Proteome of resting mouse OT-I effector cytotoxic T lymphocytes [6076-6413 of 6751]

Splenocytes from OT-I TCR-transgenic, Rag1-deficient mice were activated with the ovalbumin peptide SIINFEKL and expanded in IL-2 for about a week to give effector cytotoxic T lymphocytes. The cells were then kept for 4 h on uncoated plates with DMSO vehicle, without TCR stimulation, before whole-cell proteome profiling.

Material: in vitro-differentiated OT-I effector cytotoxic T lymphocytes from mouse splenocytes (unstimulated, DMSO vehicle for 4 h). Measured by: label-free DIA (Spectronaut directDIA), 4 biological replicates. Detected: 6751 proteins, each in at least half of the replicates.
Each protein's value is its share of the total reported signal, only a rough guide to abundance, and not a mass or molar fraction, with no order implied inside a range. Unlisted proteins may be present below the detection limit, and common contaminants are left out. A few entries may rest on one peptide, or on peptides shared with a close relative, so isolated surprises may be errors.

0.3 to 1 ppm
Symbol,Protein
A0A0A6YWC2,"La ribonucleoprotein domain family, member 1B"
Abcb11,Bile salt export pump
Abcg3,ATP-binding cassette sub-family G member 3
Abhd17a,Alpha/beta hydrolase domain-containing protein 17A
Acp2,Lysosomal acid phosphatase
Adat3,Probable inactive tRNA-specific adenosine deaminase-like protein 3
Adck1,AarF domain-containing protein kinase 1
Agtpbp1,Cytosolic carboxypeptidase 1
Alkbh2,DNA oxidative demethylase ALKBH2
Anapc15,Anaphase-promoting complex subunit 15
Ap4b1,AP-4 complex subunit beta-1
Ap4s1,AP-4 complex subunit sigma-1
Ap5b1,AP-5 complex subunit beta-1
Aptx,Aprataxin
Arg1,Arginase-1
Arhgef40,Rho guanine nucleotide exchange factor 40
Arl4c,ADP-ribosylation factor-like protein 4C
Atg16l2,Protein Atg16l2
Atp5mc2/Atp5mc3/Atp5mc1,"ATP synthase F(0) complex subunit C2, mitochondrial"
Azi2,5-azacytidine-induced protein 2
B2RXS3,S phase cyclin A-associated protein in the ER
B3glct,"Beta-1,3-glucosyltransferase"
B3GNT2,"N-acetyllactosaminide beta-1,3-N-acetylglucosaminyltransferase 2"
B7ZNL9,TatD DNase domain-containing 2
Bad,Bcl2-associated agonist of cell death
Bap1,Ubiquitin carboxyl-terminal hydrolase BAP1
Bcam,Basal cell adhesion molecule
Bckdhb,"2-oxoisovalerate dehydrogenase subunit beta, mitochondrial"
Bloc1s2,Biogenesis of lysosome-related organelles complex 1 subunit 2
Brk1,Protein BRICK1
C1d,Nuclear nucleic acid-binding protein C1D
C2cd2l,Phospholipid transfer protein C2CD2L
Caap1,Caspase activity and apoptosis inhibitor 1
Camsap1,Calmodulin-regulated spectrin-associated protein 1
Capn7,Calpain-7
Ccdc88c,Protein Daple
Ccl1,C-C motif chemokine 1
Ccndbp1,Cyclin-D1-binding protein 1
Ccr5,C-C chemokine receptor type 5
Cd160,CD160 antigen
Cd74,H-2 class II histocompatibility antigen gamma chain
Cdc37l1,Hsp90 co-chaperone Cdc37-like 1
Cenpt,Centromere protein T
Cenpu,Centromere protein U
Cep350,Centrosome-associated protein 350
Cln3,Battenin
Clspn,Claspin
Cnih1,Protein cornichon homolog 1
Cpeb4,Cytoplasmic polyadenylation element-binding protein 4
Crtap,Cartilage-associated protein
Crtc1,CREB-regulated transcription coactivator 1
Csnk1g2,Casein kinase I isoform gamma-2
Ctdsp1,Carboxy-terminal domain RNA polymerase II polypeptide A small phosphatase 1
D3YW26,Transcriptional adaptor 2B
D8Ertd738e,Leydig cell tumor 10 kDa protein homolog
Daglb,Diacylglycerol lipase-beta
Dcaf11,DDB1- and CUL4-associated factor 11
Dhdds,Dehydrodolichyl diphosphate synthase complex subunit Dhdds
Dhrsx,Polyprenol dehydrogenase
Dmac2l,"ATP synthase subunit s, mitochondrial"
Dock9,Dedicator of cytokinesis protein 9
Dolpp1,Dolichyldiphosphatase 1
Donson,Protein downstream neighbor of Son
Dusp6,Dual specificity protein phosphatase 6
Dynlt3,Dynein light chain Tctex-type 3
E9Q3R9,Zinc finger and BTB domain-containing 21
Eapp,E2F-associated phosphoprotein
Edaradd,Ectodysplasin-A receptor-associated adapter protein
Edem1,ER degradation-enhancing alpha-mannosidase-like protein 1
Epc1,Enhancer of polycomb homolog 1
Epha2,Ephrin type-A receptor 2
Evi2a,Protein EVI2A
Exd2,Exonuclease 3'-5' domain-containing protein 2
F13b,Coagulation factor XIII B chain
F2r,Proteinase-activated receptor 1
Fam117b,Protein FAM117B
Fam118a,Protein FAM118A
Fam78a,Protein FAM78A
Fastkd5,"FAST kinase domain-containing protein 5, mitochondrial"
Fbh1,F-box DNA helicase 1
Fbxl20,F-box/LRR-repeat protein 20
Fbxo45,F-box/SPRY domain-containing protein 1
Fbxw8,F-box/WD repeat-containing protein 8
Fcsk,L-fucose kinase
Fez2,Fasciculation and elongation protein zeta-2
Flvcr1,Choline/ethanolamine transporter FLVCR1
Fn3krp,Ketosamine-3-kinase
Gata3,Trans-acting T-cell-specific transcription factor GATA-3
Gatb,"Glutamyl-tRNA(Gln) amidotransferase subunit B, mitochondrial"
Gen1,Flap endonuclease GEN homolog 1
Gigyf1,GRB10-interacting GYF protein 1
Gngt2,Guanine nucleotide-binding protein G(I)/G(S)/G(O) subunit gamma-T2
Gorasp1,Golgi reassembly-stacking protein 1
Gpbp1,Vasculin
Gpcpd1,Glycerophosphocholine phosphodiesterase GPCPD1
Gpr132,Probable G-protein coupled receptor 132
Gps2,G protein pathway suppressor 2
Grpel2,"GrpE protein homolog 2, mitochondrial"
Gse1,Genetic suppressor element 1
Gstm5,Glutathione S-transferase Mu 5
Gtpbp3,"5-taurinomethyluridine-[tRNA] synthase subunit GTPB3, mitochondrial"
H2bc14,Histone H2B type 1-M
H2bc3,Histone H2B type 1-B
Has1,Hyaluronan synthase 1
Heca,"Hdc homolog, cell cycle regulator"
Hemk1,MTRF1L release factor glutamine methyltransferase
Hif1an,Hypoxia-inducible factor 1-alpha inhibitor
Hps3,BLOC-2 complex member HPS3
Hrob,Homologous recombination OB-fold protein
Icam2,Intercellular adhesion molecule 2
Icoslg,ICOS ligand
Idua,Alpha-L-iduronidase
Il10,Interleukin-10
Il17rc,Interleukin-17 receptor C
Il18r1,Interleukin-18 receptor 1
Ilrun,Protein ILRUN
Inppl1,"Phosphatidylinositol 3,4,5-trisphosphate 5-phosphatase 2"
Iqgap3,IQ motif-containing GTPase-activating protein 3
Iqsec1,IQ motif and SEC7 domain-containing protein 1
Irf2,Interferon regulatory factor 2
Itfg2,KICSTOR complex protein ITFG2
Jmjd7,Bifunctional peptidase and (3S)-lysyl hydroxylase Jmjd7
Kansl1,KAT8 regulatory NSL complex subunit 1
Kansl2,KAT8 regulatory NSL complex subunit 2
Kat6a,Histone acetyltransferase KAT6A
Kif18a,Kinesin-like protein KIF18A
Kit,Mast/stem cell growth factor receptor Kit
Klf6,Krueppel-like factor 6
Klra7,Killer cell lectin-like receptor 7
Knl1,Outer kinetochore KNL1 complex subunit KNL1
Kyat1,Kynurenine--oxoglutarate transaminase 1
Ldaf1,Lipid droplet assembly factor 1
Lipt2,"Octanoyl-[acyl-carrier-protein]:protein N-octanoyltransferase LIPT2, mitochondrial"
Llgl1,Lethal(2) giant larvae protein homolog 1
Lmbrd1,Lysosomal cobalamin transport escort protein LMBD1
Lmbrd2,G-protein coupled receptor-associated protein LMBRD2
Lrrc14,Leucine-rich repeat-containing protein 14
Ly6g5b,Lymphocyte antigen 6 complex locus protein G5b
Lyrm9,LYR motif-containing protein 9
Lysmd2,LysM and putative peptidoglycan-binding domain-containing protein 2
Maf1,Repressor of RNA polymerase III transcription MAF1 homolog
Maff,Transcription factor MafF
Map3k2,Mitogen-activated protein kinase kinase kinase 2
Marchf6,E3 ubiquitin-protein ligase MARCHF6
Marcksl1,MARCKS-related protein
Mcur1,Mitochondrial calcium uniporter regulator 1
Meak7,MTOR-associated protein MEAK7
Med31,Mediator of RNA polymerase II transcription subunit 31
Mettl9,Protein-L-histidine N-pros-methyltransferase
Mfn1,Mitofusin-1
Mgat4a,"Alpha-1,3-mannosyl-glycoprotein 4-beta-N-acetylglucosaminyltransferase A"
Micu1,"Calcium uptake protein 1, mitochondrial"
Mllt1,Btk-PH-domain binding protein
Mllt10,Protein AF-10
Mllt3,Protein AF-9
Mmadhc,Cobalamin trafficking protein CblD
Mon1b,Vacuolar fusion protein MON1 homolog B
Mppe1,Metallophosphoesterase 1
Mpv17l2,Mpv17-like protein 2
Mtatp6,ATP synthase F(0) complex subunit a
Mtrr,Methionine synthase reductase
Mtus2,Microtubule-associated tumor suppressor candidate 2 homolog
Myo1a,Unconventional myosin-Ia
Myo6,Unconventional myosin-VI
Naaa,N-acylethanolamine-hydrolyzing acid amidase
Nat9,Alpha/beta-tubulin-N-acetyltransferase 9
Ncf2,Neutrophil cytosol factor 2
Nck2,Cytoplasmic protein NCK2
Ndufaf6,"NADH dehydrogenase (ubiquinone) complex I, assembly factor 6"
Neil2,Endonuclease 8-like 2
Net1,Neuroepithelial cell-transforming gene 1 protein
Nf2,Merlin
Nmnat3,Nicotinamide/nicotinic acid mononucleotide adenylyltransferase 3
Nprl3,GATOR1 complex protein NPRL3
Nr4a1,Nuclear receptor subfamily 4 group A member 1
Nrbf2,Nuclear receptor-binding factor 2
Nsun6,tRNA (cytosine(72)-C(5))-methyltransferase NSUN6
Nubpl,Iron-sulfur cluster transfer protein NUBPL
Odc1,Ornithine decarboxylase
Ormdl3,ORM1-like protein 3
Ostm1,Osteopetrosis-associated transmembrane protein 1
Oxnad1,Oxidoreductase NAD-binding domain-containing protein 1
Parp16,Protein mono-ADP-ribosyltransferase PARP16
Pced1b,PC-esterase domain-containing protein 1B
Pcgf6,Polycomb group RING finger protein 6
Pde6d,"Retinal rod rhodopsin-sensitive cGMP 3',5'-cyclic phosphodiesterase subunit delta"
Pde7a,"High affinity 3',5'-cyclic-AMP phosphodiesterase 7A"
Pdf,"Peptide deformylase, mitochondrial"
Pdpr,"Pyruvate dehydrogenase phosphatase regulatory subunit, mitochondrial"
Phlda3,Pleckstrin homology-like domain family A member 3
Pik3ca,"Phosphatidylinositol 4,5-bisphosphate 3-kinase catalytic subunit alpha isoform"
Pip5k1c,Phosphatidylinositol 4-phosphate 5-kinase type-1 gamma
Pkmyt1,Membrane-associated tyrosine- and threonine-specific cdc2-inhibitory kinase
Plpp6,Polyisoprenoid diphosphate/phosphate phosphohydrolase PLPP6
Pnpla6,Patatin-like phospholipase domain-containing protein 6
Ppp1r13l,RelA-associated inhibitor
Pptc7,Protein phosphatase PTC7 homolog
Prg2,Bone marrow proteoglycan
Prl7c1,Prolactin-7C1
Prnp,Major prion protein
Pros1,Vitamin K-dependent protein S
Proser1,Proline and serine-rich protein 1
Q9CRW3,UPF0538 protein C2orf76 homolog
R3hcc1l,Coiled-coil domain-containing protein R3HCC1L
R3hdm2,R3H domain-containing protein 2
Rab27b,Ras-related protein Rab-27B
Rab29,Ras-related protein Rab-7L1
Rad17,Cell cycle checkpoint protein RAD17
Recql4,ATP-dependent DNA helicase Q4
Repin1,DNA-binding protein REPIN1
Rfxap,Regulatory factor X-associated protein
Rgcc,Regulator of cell cycle RGCC
Rgs10,Regulator of G-protein signaling 10
Rimoc1,RAB7A-interacting MON1-CCZ1 complex subunit 1
Rlf,Rearranged L-myc fusion sequence
Rmi2,RecQ-mediated genome instability protein 2
Rmnd1,Required for meiotic nuclear division protein 1 homolog
Rnf145,RING finger protein 145
Rnf146,E3 ubiquitin-protein ligase RNF146
Rnf170,E3 ubiquitin-protein ligase RNF170
Rpusd3,Mitochondrial mRNA pseudouridine synthase Rpusd3
Samtor,S-adenosylmethionine sensor upstream of mTORC1
Saysd1,SAYSvFN domain-containing protein 1
Sdcbp2,Syntenin-2
Sdhaf1,"Succinate dehydrogenase assembly factor 1, mitochondrial"
Secisbp2l,Selenocysteine insertion sequence-binding protein 2-like
Selplg,P-selectin glycoprotein ligand 1
Senp8,Sentrin-specific protease 8
Serpinb13,Serpin B13
Serpinf1,Pigment epithelium-derived factor
Sft2d2,Vesicle transport protein SFT2B
Shprh,E3 ubiquitin-protein ligase SHPRH
Sirt3,NAD-dependent protein deacetylase sirtuin-3
Sirt4,"NAD-dependent protein lipoamidase sirtuin-4, mitochondrial"
Slc12a9,Solute carrier family 12 member 9
Slc25a42,Mitochondrial coenzyme A transporter SLC25A42
Slc35b3,Adenosine 3'-phospho 5'-phosphosulfate transporter 2
Slc35f6,Solute carrier family 35 member F6
Slc9a8,Sodium/hydrogen exchanger 8
Slx4,Structure-specific endonuclease subunit SLX4
Slx4ip,Protein SLX4IP
Smad1,Mothers against decapentaplegic homolog 1
Smim12,Small integral membrane protein 12
Snx15,Sorting nexin-15
Soat2,Sterol O-acyltransferase 2
Socs2,Suppressor of cytokine signaling 2
Sorl1,Sortilin-related receptor
Spin4,Spindlin-4
Sppl2a,Signal peptide peptidase-like 2A
Srxn1,Sulfiredoxin-1
St7,Suppressor of tumorigenicity 7 protein
St8sia1,"Alpha-N-acetylneuraminide alpha-2,8-sialyltransferase"
Ston2,Stonin-2
Sumf1,Formylglycine-generating enzyme
Syngr3,Synaptogyrin-3
Tagap,T-cell activation Rho GTPase-activating protein
Tagap1,T-cell activation GTPase-activating protein 1
Tank,TRAF family member-associated NF-kappa-B activator
Tbc1d31,TBC1 domain family member 31
Tcf20,Transcription factor 20
Ten1,CST complex subunit TEN1
Tet3,Methylcytosine dioxygenase TET3
Tfcp2,Alpha-globin transcription factor CP2
Tfeb,Transcription factor EB
Tfpt,TCF3 fusion partner homolog
Ticrr,Treslin
Tjp1,Tight junction protein 1
Tjp2,Tight junction protein 2
Tktl1,Transketolase-like protein 1
Tmc8,Transmembrane channel-like protein 8
Tmem128,Transmembrane protein 128
Tmem163,Transmembrane protein 163
Tmem164,Transmembrane protein 164
Tmem167b,Protein kish-B
Tmem176b,Transmembrane protein 176B
Tmem186,Transmembrane protein 186
Tmem59,Transmembrane protein 59
Tmem70,"Transmembrane protein 70, mitochondrial"
Tmem9,Proton-transporting V-type ATPase complex assembly regulator TMEM9
Tnk2,Activated CDC42 kinase 1
Tnrc6a,Trinucleotide repeat-containing gene 6A protein
Tpst2,Protein-tyrosine sulfotransferase 2
Trim26,Tripartite motif-containing protein 26
Trim35,E3 ubiquitin-protein ligase TRIM35
Trnau1ap,tRNA selenocysteine 1-associated protein 1
Trub1,Pseudouridylate synthase TRUB1
Tsc2,Tuberin
Tsc22d2,TSC22 domain family protein 2
Tsr3,18S rRNA aminocarboxypropyltransferase
Tubgcp5,Gamma-tubulin complex component 5
Ube2d2b,Ubiquitin-conjugating enzyme E2 D2B
Ube2j2,Ubiquitin-conjugating enzyme E2 J2
Ube3b,Ubiquitin-protein ligase E3B
Urgcp,Up-regulator of cell proliferation
Uros,Uroporphyrinogen-III synthase
Usp30,Ubiquitin carboxyl-terminal hydrolase 30
Vcf1,"Family with sequence similarity 104, member A"
Wars2,"Tryptophan--tRNA ligase, mitochondrial"
Wdfy1,WD repeat and FYVE domain-containing protein 1
Wdr59,GATOR2 complex protein WDR59
Wls,Protein wntless homolog
Xbp1,X-box-binding protein 1
Yif1a,Protein YIF1A
Yipf6,Protein YIPF6
Zbtb14,Zinc finger and BTB domain-containing protein 14
Zbtb33,Transcriptional regulator Kaiso
Zcchc7,Zinc finger CCHC domain-containing protein 7
Zcrb1,Zinc finger CCHC-type and RNA-binding motif-containing protein 1
Zfpm1,Zinc finger protein ZFPM1
Zmiz2,Zinc finger MIZ domain-containing protein 2
Znf131,Zinc finger protein 131
Znf219,Zinc finger protein 219
Znf24,Zinc finger protein 24
Znf414,Zinc finger protein 414
Znf48,Zinc finger protein 48
Znf513,Zinc finger protein 513
Znf574,Zinc finger protein 574
Znf668,Zinc finger protein 668
Znf865,Zinc finger protein 865

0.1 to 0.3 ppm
Gene,Protein name
Bcl2l11,Bcl-2-like protein 11
Brip1,Fanconi anemia group J protein homolog
Cep76,Centrosomal protein of 76 kDa
Cnep1r1,Nuclear envelope phosphatase-regulatory subunit 1
Elof1,Transcription elongation factor 1 homolog
Kbtbd4,Kelch repeat and BTB domain-containing protein 4
Klhl11,Kelch-like protein 11
Map3k5,Mitogen-activated protein kinase kinase kinase 5
Mboat2,Membrane-bound glycerophospholipid O-acyltransferase 2
Ncald,Neurocalcin-delta
Orai1,Calcium release-activated calcium channel protein 1
Patz1,POZ (BTB) and AT hook-containing zinc finger 1
Pet100,"Protein PET100 homolog, mitochondrial"
Rab4a,Ras-related protein Rab-4A
Slc12a7,Solute carrier family 12 member 7
Srebf2,Sterol regulatory element-binding protein 2
Tet2,Methylcytosine dioxygenase TET2
Trmu,Mitochondrial tRNA-specific 2-thiouridylase 1
Usp1,Ubiquitin carboxyl-terminal hydrolase 1